== Homo sapiens A0A5C2GBL4 – IGH + IGL c8_light_IGLV2-14_IGLJ3 ==

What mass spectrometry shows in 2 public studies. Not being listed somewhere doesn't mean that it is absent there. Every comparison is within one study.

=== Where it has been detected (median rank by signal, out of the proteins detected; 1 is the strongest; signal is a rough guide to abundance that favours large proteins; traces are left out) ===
- thrombus; no. 1100 of 2300 (1 study)
- breast; no. 2400 of 7300 (1 study)

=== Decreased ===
- triple-negative breast tumor vs matched adjacent non-tumor tissue, in surgically resected breast tissue from patients with triple-negative breast cancer: 6.5x (n=9)